**ARFGAP1, Arf-GAP domain-containing protein, Gallus gallus [F1N8K3]**

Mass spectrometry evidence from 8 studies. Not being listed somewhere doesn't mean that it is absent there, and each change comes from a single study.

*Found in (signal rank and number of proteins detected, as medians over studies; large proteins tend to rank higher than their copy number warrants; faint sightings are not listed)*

brain  #1200 of 6300 (1 study)
midbrain  #1400 of 5800 (1 study)
embryonic fibroblasts  #890 of 2300 (1 study)
DT40 cells  #1900 of 6100 (1 study)
chondrogenic micromass culture  #2900 of 5900 (1 study)
bursa of Fabricius (Gallus gallus with Reticuloendotheliosis virus)  #3200 of 5600 (1 study)
liver  #3200 of 5300 (1 study)

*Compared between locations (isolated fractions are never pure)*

migrasomes (collagen) vs cell body, in Gallus gallus embryo cells: 2.1-fold lower (n=3)
migrasomes (trypsin) vs cell body, in Gallus gallus embryo cells: 2.3-fold lower (n=2)